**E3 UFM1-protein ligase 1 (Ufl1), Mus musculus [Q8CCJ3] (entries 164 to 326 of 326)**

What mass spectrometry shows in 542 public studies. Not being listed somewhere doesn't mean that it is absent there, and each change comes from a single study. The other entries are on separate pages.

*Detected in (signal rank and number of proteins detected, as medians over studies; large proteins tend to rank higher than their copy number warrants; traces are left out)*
• Neuro-2a cells: no. 2300 of 5200 (2 studies, 2100 to 2500)
• macrophages: no. 2400 of 5500 (2 studies, 2300 to 2500)
• right ventricle: no. 2200 of 4900 (2 studies, 2100 to 2400)
• sciatic nerve: no. 2600 of 6700 (4 studies, 1900 to 3400)
• LM3 cells: no. 2400 of 5800 (1 study)
• primary myoblasts: no. 2300 of 5000 (2 studies, 1600 to 3000)
• CD4+ T cells: no. 2700 of 7100 (7 studies, 810 to 3100)
• kidney: no. 2500 of 5800 (18 studies, middle half 1800 to 2800)
• pericytes: no. 2300 of 5000 (1 study)
• aorta: no. 2200 of 4400 (3 studies, 2200 to 2800)
• retinal progenitor cells: no. 2300 of 4700 (1 study)
• CD8+ T cells: no. 2700 of 6700 (11 studies, middle half 2300 to 3000)
• epididymal white adipose tissue: no. 2500 of 5500 (4 studies, 1700 to 2600)
• blood basophils: no. 2000 of 3700 (1 study)
• mIMCD-3 cells: no. 2400 of 5100 (2 studies, 2000 to 2800)
• colon (Mus musculus with Citrobacter rodentium): no. 2400 of 4700 (1 study)
• colon: no. 2300 of 4400 (8 studies, middle half 1700 to 2900)
• left ventricle: no. 2400 of 4900 (3 studies, 2000 to 2900)
• cancer-associated fibroblasts: no. 2600 of 5500 (1 study)
• skeletal muscle: no. 2100 of 3600 (9 studies, middle half 1800 to 2800)
• mast cells: no. 2800 of 6600 (1 study)
• back skin: no. 2100 of 3600 (1 study)
• intestinal organoids: no. 2500 of 5300 (2 studies, 1700 to 3400)
• ovary: no. 2900 of 6900 (2 studies, 2200 to 3600)
• heart: no. 2400 of 4700 (16 studies, middle half 2200 to 3000)
• glomerulus: no. 2300 of 4200 (3 studies, 1300 to 2400)
• Ba/F3 cells: no. 2600 of 5300 (2 studies, 1700 to 3500)
• inhibitory forebrain neurons: no. 2200 of 3800 (1 study)
• hippocampal neurons: no. 3100 of 7300 (2 studies, 2300 to 3800)
• somites: no. 3100 of 7500 (1 study)
• MutuDC cells: no. 2900 of 6400 (1 study)
• tibialis anterior muscle: no. 2000 of 3000 (1 study)
• soleus muscle: no. 2500 of 4900 (4 studies, 2300 to 2700)
• brain: no. 2900 of 6300 (22 studies, middle half 2300 to 3400)
• NCU10K cells: no. 2200 of 3600 (1 study)
• kidney tubules: no. 2800 of 6100 (2 studies, 2400 to 3300)
• spinal cord neural stem cells: no. 2700 of 5400 (1 study)
• anterior presomitic mesoderm: no. 3200 of 7500 (1 study)
• blastocyst: no. 2500 of 4400 (3 studies, 1600 to 2600)
• osteoclasts: no. 2200 of 3400 (1 study)
• cortex: no. 3000 of 6700 (1 study)
• muscle stem cells: no. 2800 of 5900 (2 studies, 2500 to 3200)
• circle of Willis: no. 2300 of 4000 (1 study)
• bone marrow neutrophils: no. 2300 of 3800 (2 studies, 2100 to 2500)
• activated splenocytes: no. 2700 of 5000 (1 study)
• cortical thymic epithelial cells: no. 2000 of 2900 (1 study)
• oocytes: no. 2300 of 3700 (3 studies, 1300 to 2500)
• posterior presomitic mesoderm: no. 3200 of 7400 (1 study)
• hippocampus: no. 3000 of 6200 (14 studies, middle half 2500 to 3200)
• cortical neurons (Mus musculus with West Nile virus): no. 2700 of 4800 (1 study)
• brown adipose tissue: no. 2800 of 5300 (6 studies, 2100 to 3400)
• striatum: no. 3300 of 7200 (4 studies, 1800 to 3900)
• gastrocnemius muscle: no. 2700 of 4700 (2 studies, 2600 to 2800)
• reprogrammed hepatocytes: no. 2500 of 3800 (1 study)
• fetal liver HSPCs: no. 2400 of 3800 (1 study)
• bone marrow pro/pre-B cells: no. 2600 of 4200 (1 study)
• spleen T cells: no. 2300 of 3300 (1 study)
• hypothalamus: no. 3200 of 6300 (5 studies, 2700 to 4200)
• prefrontal cortex: no. 3200 of 6200 (3 studies, 2800 to 3200)
• GT1-7 cells: no. 2700 of 4200 (1 study)
• liver-recruited macrophages: no. 2800 of 4600 (1 study)
• tendon: no. 2500 of 3600 (1 study)
• T-cell blasts: no. 2700 of 4100 (1 study)
• Hoxb8-derived neutrophils: no. 2700 of 3900 (1 study)
• cecum: no. 2800 of 4200 (1 study)
• blood myeloid cells: no. 3400 of 6000 (1 study)
• cortical neurons: no. 3300 of 5800 (6 studies, 1600 to 3500)
• CGR8 cells: no. 3500 of 6000 (1 study)
• cerebellum: no. 3700 of 6600 (5 studies, 1800 to 4200)
• dentate gyrus: no. 3200 of 4700 (1 study)
• lung adenocarcinoma cells: no. 3500 of 5500 (1 study)
• cerebral cortex: no. 3900 of 6800 (7 studies, 2100 to 4700)
• forearm bone: no. 3800 of 6400 (1 study)
• BV-2 cells: no. 3800 of 6200 (3 studies, 2900 to 3900)
• nucleus accumbens: no. 3600 of 5400 (1 study)
• pancreatic cancer cells: no. 4200 of 7100 (1 study)

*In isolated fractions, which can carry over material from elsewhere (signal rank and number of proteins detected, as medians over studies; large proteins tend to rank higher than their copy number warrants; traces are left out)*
• testis, 80S ribosomes: no. 300 of 1400 (1 study)
• lung, integral membranes: no. 380 of 2200 (1 study)
• bone marrow, membranes: no. 890 of 8500 (1 study)
• primary hepatocytes, insoluble fraction: no. 500 of 2200 (1 study)
• spleen, integral membranes: no. 550 of 2200 (1 study)
• intestinal organoids, mitochondria: no. 640 of 2700 (1 study)
• liver, cytoplasm: no. 1100 of 6600 (1 study)
• liver, mitochondria: no. 720 of 2700 (1 study)
• mesothelial cells, membranes: no. 1100 of 6000 (1 study)
• C2C12 cells, nucleus: no. 1100 of 5800 (1 study)
• brain, membranes: no. 1000 of 4300 (2 studies, 900 to 1200)
• pluripotent stem cells, chromatin: no. 1200 of 5600 (1 study)
• liver, post-nuclear supernatant: no. 1000 of 3800 (1 study)
• heart left ventricle, soluble fraction: no. 1000 of 3800 (1 study)
• C2C12 cells, cytoplasm: no. 1400 of 6900 (1 study)
• gastrocnemius muscle, soluble fraction: no. 1100 of 4300 (1 study)
• small intestinal epithelial cells, membranes: no. 1400 of 6400 (1 study)
• retina, membranes: no. 1200 of 4200 (1 study)
• heart, membranes: no. 1500 of 4900 (1 study)
• liver, nuclear extract: no. 1800 of 6500 (1 study)
• cerebral cortex, synaptoneurosomes: no. 2200 of 8600 (1 study)

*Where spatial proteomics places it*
• endoplasmic reticulum and golgi apparatus: E14TG2a cells
• endoplasmic reticulum: cortical neurons

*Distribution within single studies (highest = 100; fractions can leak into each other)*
• liver 100, kidney 39, brain 28
• spleen 100, kidney 63, thymus 51, lung 29
• liver 100, kidney 51, brain 37
• liver 100, small intestine 69, stomach 68, lung 59, down to heart 28
• fractions of neural stem cells: nucleus 100, whole 59, cytosol 20
• fractions of 4T1 cells: large extracellular vesicles 100, blebbisomes 62, 2800 g pellet 49, small extracellular vesicles 30, down to motile vesicles 14

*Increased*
• splenic CD23+ B cells from mice, purified and stimulated in vitro | TLR9 ligand added vs none, in wild-type B cells stimulated with anti-IgM and anti-CD40 | 1.3-fold (n=4)
• splenic CD23+ B cells from mice, purified and stimulated in vitro | TLR9 ligand added vs none, in Rock1 knockout B cells stimulated with anti-IgM and anti-CD40 | 1.3-fold (n=4)
• blastocysts from C57BL/6J female x PWK/PhJ male mice, cultured in vitro from 8-cell embryos vs full-grown oocytes of C57BL/6J female mice | blastocyst vs full-grown oocyte | 2.1-fold (n=2)
• single pre-implantation mouse embryos | FOXO inhibitor vs none, both under mTOR inhibitor for 5 days | 1.5-fold (n=4)
• anti-CD3-activated CD8 T cells from spleens of OT-I/Cas9 mice, expanded in culture | AGN192403 vs vehicle | 1.7-fold (n=3)
• immortalized mouse embryonic fibroblasts | Clpp knockout vs control, both with non-targeting siRNA | quantified only in CLPP KO (n=3)
• NP-40 soluble fraction of left ventricles of 14-17 week old mice | Rbm20 R636Q knock-in vs wild type | 1.3-fold (n=6)
• neutrophils differentiated from mouse Hoxb8 cells for 4 days vs mouse Hoxb8 cell-derived progenitors, before differentiation | day 4 neutrophils vs day 0 progenitors, control cells | 1.6-fold (n=3)
• Slc33a1 knockout KPK mouse lung cancer cells | Slc33a1 knockout with empty vector vs Slc33a1 cDNA add-back | 1.4-fold (n=3)
• mitochondria isolated from liver of adult C3H/HeJ mice | DEN-induced tumor vs saline-treated liver | 3.4-fold (n=8)
• mitochondria isolated from liver of adult C3H/HeJ mice | DEN-induced tumor vs nontumor tissue of DEN-treated mice | 3.4-fold (n=9)
• oocyte-like cells (mini-oocytes) induced in culture from mouse embryonic stem cells vs fully grown oocytes collected from ovaries of mice | 4F mini-oocytes (day 21) vs in vivo fully grown oocytes | 2.8-fold (n=3)
• oocyte-like cells (mini-oocytes) induced in culture from mouse embryonic stem cells vs fully grown oocytes collected from ovaries of mice | 8F mini-oocytes (day 21) vs in vivo fully grown oocytes | 2.5-fold (n=3)
• primary hepatocytes isolated from liver of adult male C57BL/6NTac mice and 2D-cultured vs liver of adult male C57BL/6NTac mice | 24 h 2D culture of primary hepatocytes vs whole liver | 3.6-fold (n=8)

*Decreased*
• B cells purified from lymph nodes of adult C57BL/6 mice | anti-IgM (40 h) vs naive | 1.6-fold (n=3)
• B cells purified from lymph nodes of adult C57BL/6 mice | anti-IgM + anti-CD40 (40 h) vs naive | 1.6-fold (n=3)
• B cells purified from lymph nodes of adult C57BL/6 mice | anti-IgM + anti-CD40 + IL-4 (40 h) vs naive | 1.5-fold (n=3)
• B cells purified from lymph nodes of adult C57BL/6 mice | anti-IgM + IL-4 (40 h) vs naive | 1.7-fold (n=3)
• cytoplasmic fraction of bone marrow cells from INR leukemic mice co-cultured with bone marrow endothelial cells | Compound 27 Elovl1 inhibitor (5 days) vs vehicle | 1.7-fold (n=3)
• CD8+ T cells from wild-type mice | CD3/CD28 stimulation for 48 h vs not stimulated, Foxk1 knockout | 1.7-fold (n=4)
• mouse embryonic fibroblasts and early iPSC colonies during reprogramming with Yamanaka factors | day 3 vs day 0 of reprogramming, CYLD-deficient | 1.6-fold (n=3)
• immortalized mouse embryonic fibroblasts | Lonp1 siRNA knockdown vs non-targeting siRNA, both in Clpp knockout cells | quantified only in CLPP KO (n=3)
• mouse embryonic stem cells (E14TG2a) differentiated towards epiblast-like cells | 48 h of epiblast-like cell induction vs untreated | 1.7-fold (n=4)
• mouse embryonic stem cells (E14TG2a) differentiated towards epiblast-like cells | 72 h of epiblast-like cell induction vs untreated | 1.6-fold (n=4)
• mouse E14Tg2a embryonic stem cells | serum/LIF steady state vs 2iL ground state | 1.6-fold (n=3)
• mouse E14Tg2a embryonic stem cells | epiblast-like stem cells (72 h) vs 2iL ground state | 2.6-fold (n=3)
• mouse E14Tg2a embryonic stem cells | 2iL to serum/LIF for 1 day vs 2iL | 1.7-fold (n=3)
• mouse E14Tg2a embryonic stem cells | 2iL to serum/LIF for 3 days vs 2iL | 1.9-fold (n=3)
• mouse E14Tg2a embryonic stem cells | 2iL to serum/LIF for 7 days vs 2iL | 1.6-fold (n=3)
• mouse embryonic stem cell-derived gastruloids | 48 h vs 0 h | 1.7-fold (n=3)
• immortalized mouse macrophages (wild type) | LPS (6 h) vs untreated | 1.5-fold (n=3)
• liver of mice | liver-specific Lonp1 knockout vs wild type | 1.7-fold (n=3)
• cultured primary mouse mast cells | IgE and IL-4 vs untreated | 1.6-fold (n=4)
• naive CD4+ T cells purified from spleens of mice | 24 h activation with anti-CD3/CD28 vs resting, young mice | 1.5-fold (n=3)
• neocortex lysate of CD-1 mice | E15.5 vs E14 | 1.6-fold (n=3)
• oocytes isolated from mouse ovaries | postnatal day 15 vs day 10 | 1.7-fold (n=6)
• sorted male germ cells from mouse testis | round spermatids vs late diplotene spermatocytes | 1.5-fold (n=3)

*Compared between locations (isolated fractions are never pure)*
• extracellular vesicles from mouse 4T1 breast cancer cells | MoVes vs large EVs | 8-fold lower (n=3)
• Mus musculus | isolated brain endothelial cells vs full brain tissue | 2.4-fold higher (n=4)
• Mus musculus | GFP-positive interneurons vs GFP-negative cells, both sham | 2.1-fold lower (n=6)
• Mus musculus | dorsal spinal cord vs dorsal root ganglia | 1.8-fold lower (n=6)
• laser-capture microdissected regions of mouse small intestine | crypt region (Paneth cell-enriched) vs villi | 6.5-fold higher (n=3)
• laser-capture microdissected regions of mouse small intestine | crypt region (Paneth cell-enriched) vs smooth muscle | 3.3-fold higher (n=3)
• Mus musculus | kidney vs brain | 1.3-fold higher (n=2)
• Mus musculus nuclear extract | kidney vs liver, ZT4 | 3.7-fold lower (n=3)
• Mus musculus nuclear extract | kidney vs liver, ZT7 | 3.3-fold lower (n=3)
• Mus musculus | liver vs brain | 3.5-fold higher (n=2)
• Mus musculus | liver vs brain | 2.6-fold higher (n=2)
• Mus musculus nuclear extract | lung vs liver, ZT7 | 2.2-fold lower (n=3)
• mouse neural stem cells | nucleus vs whole cell input | 1.7-fold higher (n=4)
• mouse neural stem cells | nucleus vs cytosol | 4.9-fold higher (n=4)
• Mus musculus | pDC vs cDC1 | 1.6-fold higher (n=4)
• Mus musculus | thymus vs spleen | 2.1-fold lower (n=3)

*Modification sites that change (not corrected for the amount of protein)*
• S431 phosphorylation (Q8CCJ3): cortex of 4-6 week-old mice | TrkC D240A;D242A knock-in vs wild type | 1.3-fold higher (n=4)
• S458 phosphorylation (Q8CCJ3): cortex of 4-6 week-old mice | TrkC D240A;D242A knock-in vs wild type | 1.6-fold lower (n=4)
• S458 phosphorylation (Q8CCJ3): liver of adult male fasted mice with inducible hepatocyte-specific Lkb1 deletion or Cre-negative Lkb1 flox littermate controls | hepatocyte Lkb1 knockout vs wild type, fasted | quantified only in WT fasted (n=4)
• S789 phosphorylation (Q8CCJ3): Erk1-knockout, Erk2-null mouse embryonic stem cells expressing analogue-sensitive Erk2 Q103A and inducible cRAF-ErT2 | 1-NM-PP1 vs DMSO pretreatment, both with 4OHT induction | 1.7-fold lower (n=3)